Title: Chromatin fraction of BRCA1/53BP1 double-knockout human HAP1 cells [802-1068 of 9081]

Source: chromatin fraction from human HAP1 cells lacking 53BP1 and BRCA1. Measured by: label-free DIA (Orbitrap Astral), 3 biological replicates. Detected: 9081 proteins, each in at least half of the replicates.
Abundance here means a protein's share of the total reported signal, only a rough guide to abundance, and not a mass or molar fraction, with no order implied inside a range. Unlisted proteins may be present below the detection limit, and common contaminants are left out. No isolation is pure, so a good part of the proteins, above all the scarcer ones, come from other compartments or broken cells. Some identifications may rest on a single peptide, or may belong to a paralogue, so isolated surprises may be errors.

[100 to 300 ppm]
symbol,protein,known_location
ABCD3,ATP-binding cassette sub-family D member 3,peroxisome
ABCE1,ATP-binding cassette sub-family E member 1,cytoplasm and mitochondrion
ACAD9,"Complex I assembly factor ACAD9, mitochondrial",mitochondrion
ACADM,"Medium-chain specific acyl-CoA dehydrogenase, mitochondrial",mitochondrion
ACLY,ATP-citrate synthase,cytoplasm and cytosol
ACP1,Low molecular weight phosphotyrosine protein phosphatase,cytoplasm
ACTL6A,Actin-like protein 6A,nucleus
ADD2,Beta-adducin,cytoplasm and cytoskeleton
AKR1B1,Aldo-keto reductase family 1 member B1,cytoplasm
ANP32E,Acidic leucine-rich nuclear phosphoprotein 32 family member E,cytoplasm and nucleus
AP2M1,AP-2 complex subunit mu,cell membrane and membrane
AP2S1,AP-2 complex subunit sigma,cell membrane and membrane
ATAD3B/ATAD3A,ATPase family AAA domain-containing protein 3B,mitochondrion
ATL3,Atlastin-3,endoplasmic reticulum
ATP1B1,Sodium/potassium-transporting ATPase subunit beta-1,cell membrane and apical cell membrane
ATP5MG,"ATP synthase F(0) complex subunit g, mitochondrial",mitochondrion
ATP6AP1,V-type proton ATPase subunit S1,endoplasmic reticulum and cytoplasmic vesicle
BANF1,Barrier-to-autointegration factor,nucleus and chromosome
BAZ1B,Tyrosine-protein kinase BAZ1B,nucleus
BYSL,Bystin,cytoplasm and nucleus
BZW1,eIF5-mimic protein 2,
CAAP1,Caspase activity and apoptosis inhibitor 1,
CAD,Multifunctional protein CAD,cytoplasm and nucleus
CALU,Calumenin,endoplasmic reticulum and Golgi
CARHSP1,Calcium-regulated heat-stable protein 1,cytoplasm and p-body
CD276,CD276 antigen,membrane
CDC37,Hsp90 co-chaperone Cdc37,cytoplasm
CDC40,Pre-mRNA-processing factor 17,nucleus
CELF1,CUGBP Elav-like family member 1,nucleus and cytoplasm
CERS2,Ceramide synthase 2,endoplasmic reticulum
CHERP,Calcium homeostasis endoplasmic reticulum protein,cytoplasm and perinuclear region
CLPP,"ATP-dependent Clp protease proteolytic subunit, mitochondrial",mitochondrion
CLPTM1,Putative lipid scramblase CLPTM1,membrane
CLTA,Clathrin light chain A,cytoplasmic vesicle membrane and membrane
CNN3,Calponin-3,
CPSF3,Cleavage and polyadenylation specificity factor subunit 3,nucleus
CSE1L,Exportin-2,cytoplasm and nucleus
CSNK2B,Casein kinase II subunit beta,nucleus
CSTF1,Cleavage stimulation factor subunit 1,nucleus
CSTF2,Cleavage stimulation factor subunit 2,nucleus
CTDSPL2,CTD small phosphatase-like protein 2,
CTNNA1,Catenin alpha-1,cytoplasm and cytoskeleton
DAG1,Dystroglycan 1,secreted and extracellular space
DAP3,Small ribosomal subunit protein mS29,mitochondrion
DCAF7,DDB1- and CUL4-associated factor 7,cytoplasm and nucleus
DDRGK1,DDRGK domain-containing protein 1,endoplasmic reticulum
DDX18,ATP-dependent RNA helicase DDX18,nucleus and nucleolus
DDX23,Probable ATP-dependent RNA helicase DDX23,nucleus and chromosome
DDX46,Probable ATP-dependent RNA helicase DDX46,nucleus and cajal body
DECR1,"2,4-dienoyl-CoA reductase [(3E)-enoyl-CoA-producing], mitochondrial",mitochondrion
DHCR24,Delta(24)-sterol reductase,endoplasmic reticulum and Golgi
DHX30,ATP-dependent RNA helicase DHX30,cytoplasm and mitochondrion
DNAJB11,DnaJ homolog subfamily B member 11,endoplasmic reticulum
DNAJC8,DnaJ homolog subfamily C member 8,nucleus
DNMT1,DNA (cytosine-5)-methyltransferase 1,nucleus
DRG1,Developmentally-regulated GTP-binding protein 1,nucleus and cytoplasm
DUT,"Deoxyuridine 5'-triphosphate nucleotidohydrolase, mitochondrial",nucleus and mitochondrion
EIF2S2,Eukaryotic translation initiation factor 2 subunit 2,cytoplasm and cytosol
EIF3E,Eukaryotic translation initiation factor 3 subunit E,cytoplasm and nucleus
EIF3F,Eukaryotic translation initiation factor 3 subunit F,cytoplasm
EIF3G,Eukaryotic translation initiation factor 3 subunit G,cytoplasm and nucleus
EIF3H,Eukaryotic translation initiation factor 3 subunit H,cytoplasm
EIF3K,Eukaryotic translation initiation factor 3 subunit K,nucleus and cytoplasm
EIF3M,Eukaryotic translation initiation factor 3 subunit M,cytoplasm
EIF4B,Eukaryotic translation initiation factor 4B,
EIF4E,Eukaryotic translation initiation factor 4E,cytoplasm and p-body
ELOB,Elongin-B,nucleus
EMG1,Ribosomal RNA small subunit methyltransferase NEP1,nucleus and nucleolus
ERP29,Endoplasmic reticulum resident protein 29,endoplasmic reticulum and melanosome
EXOSC10,Exosome complex component 10,cytoplasm and nucleus
EXOSC2,Exosome complex component RRP4,cytoplasm and nucleus
EXOSC6,Exosome complex component MTR3,cytoplasm and nucleus
EXOSC7,Exosome complex component RRP42,nucleus and nucleolus
F11R,Junctional adhesion molecule A,cell junction and tight junction
FADS1,Acyl-CoA (8-3)-desaturase,endoplasmic reticulum and mitochondrion
FARSB,Phenylalanine--tRNA ligase beta subunit,cytoplasm
FDFT1,Squalene synthase,endoplasmic reticulum
FIP1L1,Pre-mRNA 3'-end-processing factor FIP1,nucleus
FKBP1A,Peptidyl-prolyl cis-trans isomerase FKBP1A,cytoplasm and cytosol
FKBP8,Peptidyl-prolyl cis-trans isomerase FKBP8,mitochondrion
FLOT2,Flotillin-2,cell membrane and membrane
GAR1,H/ACA ribonucleoprotein complex subunit 1,nucleus and nucleolus
GART,Trifunctional purine biosynthetic protein adenosine-3,
GATAD2B,Transcriptional repressor p66-beta,nucleus and chromosome
GNB2/GNB1,Guanine nucleotide-binding protein G(I)/G(S)/G(T) subunit beta-2,cytoplasm and perinuclear region
GSPT1/GSPT2,Eukaryotic peptide chain release factor GTP-binding subunit ERF3A,
GTF3C3,General transcription factor 3C polypeptide 3,nucleus
HCFC1,Host cell factor 1,cytoplasm and nucleus
HDGF,Hepatoma-derived growth factor,nucleus and cytoplasm
HDGFL3,Hepatoma-derived growth factor-related protein 3,nucleus
HDLBP,Vigilin,cytoplasm and nucleus
HMGCS1,"Hydroxymethylglutaryl-CoA synthase, cytoplasmic",cytoplasm
HSD17B11,Estradiol 17-beta-dehydrogenase 11,endoplasmic reticulum and lipid droplet
HSPA4,Heat shock 70 kDa protein 4,cytoplasm
HSPA4L/HSPH1,Heat shock 70 kDa protein 4L,cytoplasm and nucleus
HTATSF1,17S U2 SnRNP complex component HTATSF1,nucleus and chromosome
IARS1,"Isoleucine--tRNA ligase, cytoplasmic",cytoplasm and cytosol
KDM1A,Lysine-specific histone demethylase 1A,nucleus and chromosome
KPNA1/KPNA6/KPNA5,Importin subunit alpha-5,cytoplasm and nucleus
L3MBTL2,Lethal(3)malignant brain tumor-like protein 2,nucleus
LAMTOR3,Ragulator complex protein LAMTOR3,late endosome membrane
LAP3,Cytosol aminopeptidase,cytoplasm
LARP1,La-related protein 1,cytoplasm and cytoplasmic granule
LGALS1,Galectin-1,secreted and extracellular space
LGALS3BP,Galectin-3-binding protein,secreted and extracellular space
LPCAT1,Lysophosphatidylcholine acyltransferase 1,endoplasmic reticulum and Golgi
LSM3,U6 snRNA-associated Sm-like protein LSm3,nucleus
LUC7L3,Luc7-like protein 3,nucleus
MAX,Protein max,nucleus and cell projection
METAP1,Methionine aminopeptidase 1,cytoplasm
MFAP1,Microfibrillar-associated protein 1,nucleus
MOV10,Helicase MOV-10,cytoplasm and p-body
MPDU1,Mannose-P-dolichol utilization defect 1 protein,membrane
MPP1,55 kDa erythrocyte membrane protein,cell membrane and cell projection
MRPL1,Large ribosomal subunit protein uL1m,mitochondrion
MRPL45,Large ribosomal subunit protein mL45,mitochondrion
MRPL46,Large ribosomal subunit protein mL46,mitochondrion
MRPS17,Small ribosomal subunit protein uS17m,mitochondrion
MRPS22,Small ribosomal subunit protein mS22,mitochondrion
MRPS23,Small ribosomal subunit protein mS23,mitochondrion
MRPS27,Small ribosomal subunit protein mS27,cytoplasm and mitochondrion
MRPS31,Small ribosomal subunit protein mS31,mitochondrion
MRPS35,Small ribosomal subunit protein mS35,mitochondrion
MSMO1,Methylsterol monooxygenase 1,endoplasmic reticulum
MTHFD1,"C-1-tetrahydrofolate synthase, cytoplasmic",cytoplasm
MYH10,Myosin-10,cell projection and lamellipodium
NCBP3,Nuclear cap-binding protein subunit 3,nucleus and cytoplasm
NCOA5,Nuclear receptor coactivator 5,nucleus
NDE1/NDEL1,Nuclear distribution protein nudE homolog 1,cytoplasm and cytoskeleton
NDUFB11,"NADH dehydrogenase [ubiquinone] 1 beta subcomplex subunit 11, mitochondrial",mitochondrion
NDUFS1,"NADH-ubiquinone oxidoreductase 75 kDa subunit, mitochondrial",mitochondrion
NDUFS2,"NADH dehydrogenase [ubiquinone] iron-sulfur protein 2, mitochondrial",mitochondrion
NDUFS8,"NADH dehydrogenase [ubiquinone] iron-sulfur protein 8, mitochondrial",mitochondrion
NDUFV2,"NADH dehydrogenase [ubiquinone] flavoprotein 2, mitochondrial",mitochondrion
NHERF2,Na(+)/H(+) exchange regulatory cofactor NHE-RF2,endomembrane system and nucleus
NIPBL,Nipped-B-like protein,nucleus and chromosome
NOMO1/NOMO2/NOMO3,BOS complex subunit NOMO1,endoplasmic reticulum
NPEPPS,Puromycin-sensitive aminopeptidase,cytoplasm and cytosol
NUCKS1,Nuclear ubiquitous casein and cyclin-dependent kinase substrate 1,nucleus and chromosome
NUP107,Nuclear pore complex protein Nup107,nucleus and nuclear pore complex
NUP153,Nuclear pore complex protein Nup153,nucleus and nuclear pore complex
NUP54,Nucleoporin p54,nucleus and nuclear pore complex
NUP58,Nucleoporin p58/p45,nucleus and nuclear pore complex
NUP85,Nuclear pore complex protein Nup85,nucleus and nuclear pore complex
OTUB1,Ubiquitin thioesterase OTUB1,cytoplasm
PARN,Poly(A)-specific ribonuclease PARN,nucleus and cytoplasm
PCMT1,Protein-L-isoaspartate(D-aspartate) O-methyltransferase,cytoplasm and cytosol
PDF,"Peptide deformylase, mitochondrial",mitochondrion
PDHX,"Pyruvate dehydrogenase protein X component, mitochondrial",mitochondrion
PDIA4,Protein disulfide-isomerase A4,endoplasmic reticulum and melanosome
PDS5A,Sister chromatid cohesion protein PDS5 homolog A,nucleus
PFAS,Phosphoribosylformylglycinamidine synthase,cytoplasm
PFN2,Profilin-2,cytoplasm and cytoskeleton
PGD,"6-phosphogluconate dehydrogenase, decarboxylating",cytoplasm
PHRF1,PHD and RING finger domain-containing protein 1,
PIMREG,Protein PIMREG,nucleus and nucleolus
PIN4,Peptidyl-prolyl cis-trans isomerase NIMA-interacting 4,nucleus and nucleolus
PLIN3,Perilipin-3,lipid droplet and endosome membrane
PLRG1,Pleiotropic regulator 1,nucleus
PMPCB/UQCRC1,Mitochondrial-processing peptidase subunit beta,mitochondrion
PNN,Pinin,nucleus and cell junction
PNO1,RNA-binding protein PNO1,nucleus and nucleolus
PNP,Purine nucleoside phosphorylase,cytoplasm
PNPT1,"Polyribonucleotide nucleotidyltransferase 1, mitochondrial",cytoplasm and mitochondrion
POGZ,Pogo transposable element with ZNF domain,nucleus and chromosome
POLR2B,DNA-directed RNA polymerase II subunit RPB2,nucleus
POLR2G,DNA-directed RNA polymerase II subunit RPB7,nucleus
POLR2I,DNA-directed RNA polymerase II subunit RPB9,nucleus and nucleolus
POLR2K,"DNA-directed RNA polymerases I, II, and III subunit RPABC4",nucleus and nucleolus
POM121/POM121C,Nuclear envelope pore membrane protein POM 121,nucleus and nuclear pore complex
PPP1CB/PPP1CA/PPP1CC,Serine/threonine-protein phosphatase PP1-beta catalytic subunit,cytoplasm and nucleus
PQBP1,Polyglutamine-binding protein 1,nucleus and cytoplasmic granule
PRKRA,Interferon-inducible double-stranded RNA-dependent protein kinase activator A,cytoplasm and perinuclear region
PRMT5,Protein arginine N-methyltransferase 5,cytoplasm and nucleus
PRPF3,U4/U6 small nuclear ribonucleoprotein Prp3,nucleus
PRPF31,U4/U6 small nuclear ribonucleoprotein Prp31,nucleus and cajal body
PSMB2,Proteasome subunit beta type-2,cytoplasm and nucleus
PSMB5,Proteasome subunit beta type-5,cytoplasm and nucleus
PSMB6,Proteasome subunit beta type-6,cytoplasm and nucleus
PSMC3,26S proteasome regulatory subunit 6A,cytoplasm and nucleus
PSMD1,26S proteasome non-ATPase regulatory subunit 1,
PSMD13,26S proteasome non-ATPase regulatory subunit 13,
PSMD14,26S proteasome non-ATPase regulatory subunit 14,
PTGES3,Prostaglandin E synthase 3,cytoplasm
PTMS,Parathymosin,
PYGB/PYGL/PYGM,"Glycogen phosphorylase, brain form",
QRSL1,"Glutamyl-tRNA(Gln) amidotransferase subunit A, mitochondrial",mitochondrion
RAB18,Ras-related protein Rab-18,endoplasmic reticulum and Golgi
RAB35,Ras-related protein Rab-35,cell membrane and membrane
RAD23B,UV excision repair protein RAD23 homolog B,nucleus and cytoplasm
RALA/RALB,Ras-related protein Ral-A,cell membrane and cleavage furrow
RAP1B,Ras-related protein Rap-1b,cell membrane and cytoplasm
RBM17,Splicing factor 45,nucleus
RCOR1/RCOR3,REST corepressor 1,nucleus
RIF1,Telomere-associated protein RIF1,nucleus and chromosome
RNF40,E3 ubiquitin-protein ligase BRE1B,nucleus
RPA2,Replication protein A 32 kDa subunit,nucleus and pml body
RPL18,Large ribosomal subunit protein eL18,cytoplasm and cytosol
RPL24,Large ribosomal subunit protein eL24,cytoplasm
RPL27A,Large ribosomal subunit protein uL15,cytoplasm
RPL29,Large ribosomal subunit protein eL29,cytoplasm
RPL3,Large ribosomal subunit protein uL3,nucleus and nucleolus
RPL31,Large ribosomal subunit protein eL31,cytoplasm
RPL35A,Large ribosomal subunit protein eL33,cytoplasm
RPS11,Small ribosomal subunit protein uS17,cytoplasm and nucleus
RPS12,Small ribosomal subunit protein eS12,cytoplasm and nucleus
RPS17,Small ribosomal subunit protein eS17,cytoplasm and nucleus
RPS24,Small ribosomal subunit protein eS24,cytoplasm and nucleus
RPS26/RPS26P11,Small ribosomal subunit protein eS26,cytoplasm and cytosol
RSF1,Remodeling and spacing factor 1,nucleus
SACM1L,Phosphatidylinositol-3-phosphatase SAC1,endoplasmic reticulum and Golgi
SCO1,"Protein SCO1 homolog, mitochondrial",mitochondrion
SDF2L1,Stromal cell-derived factor 2-like protein 1,endoplasmic reticulum
SEC62,Translocation protein SEC62,endoplasmic reticulum
SEC63,Translocation protein SEC63 homolog,endoplasmic reticulum
SEPTIN7,Septin-7,cytoplasm and chromosome
SF1,Splicing factor 1,nucleus
SFXN1,Sideroflexin-1,mitochondrion
SLC16A3,Monocarboxylate transporter 4,cell membrane and basolateral cell membrane
SLC2A1,"Solute carrier family 2, facilitated glucose transporter member 1",cell membrane and melanosome
SLC38A5,Sodium-coupled neutral amino acid transporter 5,cell membrane
SLC4A7,Sodium bicarbonate cotransporter 3,basolateral cell membrane and apical cell membrane
SMARCB1,SWI/SNF-related matrix-associated actin-dependent regulator of chromatin subfamily B member 1,nucleus
SMARCE1,SWI/SNF-related matrix-associated actin-dependent regulator of chromatin subfamily E member 1,nucleus
SNTB2,Beta-2-syntrophin,membrane and cytoplasmic vesicle
SOD2,"Superoxide dismutase [Mn], mitochondrial",mitochondrion
SON,Protein SON,nucleus
SOX2,Transcription factor SOX-2,nucleus and cytoplasm
SPAG9,C-Jun-amino-terminal kinase-interacting protein 4,cytoplasm and perinuclear region
SSR3,Translocon-associated protein subunit gamma,endoplasmic reticulum
STOML2,"Stomatin-like protein 2, mitochondrial",cell membrane and mitochondrion
STX8,Syntaxin-8,membrane
SUGT1,Protein SGT1 homolog,cytoplasm and nucleus
SUPT6H,Transcription elongation factor SPT6,nucleus
TACO1,Translational activator of cytochrome c oxidase 1,mitochondrion
TFG,Protein TFG,endoplasmic reticulum
THOC2,THO complex subunit 2,nucleus and cytoplasm
TIA1/TIAL1,Cytotoxic granule associated RNA binding protein TIA1,nucleus and cytoplasm
TIAL1,Nucleolysin TIAR,nucleus and cytoplasm
TMCO1,Calcium load-activated calcium channel,endoplasmic reticulum and Golgi
TMEM43,Transmembrane protein 43,endoplasmic reticulum and nucleus
TNPO1,Transportin-1,cytoplasm and nucleus
TPM1,Tropomyosin alpha-1 chain,cytoplasm and cytoskeleton
TRA2A,Transformer-2 protein homolog alpha,nucleus
TRIM24,Transcription intermediary factor 1-alpha,nucleus and cytoplasm
TRMT112,Multifunctional methyltransferase subunit TRM112-like protein,nucleus and nucleoplasm
TSFM,"Elongation factor Ts, mitochondrial",mitochondrion
TUBB2B,Tubulin beta-2B chain,cytoplasm and cytoskeleton
TXNL1,Thioredoxin-like protein 1,cytoplasm and nucleus
UBA2,SUMO-activating enzyme subunit 2,cytoplasm and nucleus
UBE2V2/UBE2V1,Ubiquitin-conjugating enzyme E2 variant 2,
UPF1,Regulator of nonsense transcripts 1,cytoplasm and p-body
UQCC1,Ubiquinol-cytochrome c reductase complex assembly factor 1,mitochondrion and cytoplasmic vesicle
UQCRFS1/UQCRFS1P1,"Cytochrome b-c1 complex subunit Rieske, mitochondrial",mitochondrion
USP39,Ubiquitin carboxyl-terminal hydrolase 39,nucleus
VAMP3/VAMP2,Vesicle-associated membrane protein 3,early endosome membrane and recycling endosome membrane
VARS1,Valine--tRNA ligase,
VRK1,Serine/threonine-protein kinase VRK1,nucleus and cytoplasm
WARS1,"Tryptophan--tRNA ligase, cytoplasmic",cytoplasm
WASHC3,WASH complex subunit 3,early endosome
YARS1,"Tyrosine--tRNA ligase, cytoplasmic",cytoplasm and nucleus
YLPM1,YLP motif-containing protein 1,nucleus
ZC3H15,Zinc finger CCCH domain-containing protein 15,cytoplasm and nucleus
ZC3H18,Zinc finger CCCH domain-containing protein 18,nucleus
ZFR,Zinc finger RNA-binding protein,nucleus and cytoplasm
ZMYND8,MYND-type zinc finger-containing chromatin reader ZMYND8,nucleus and chromosome
ZNF207,BUB3-interacting and GLEBS motif-containing protein ZNF207,nucleus and chromosome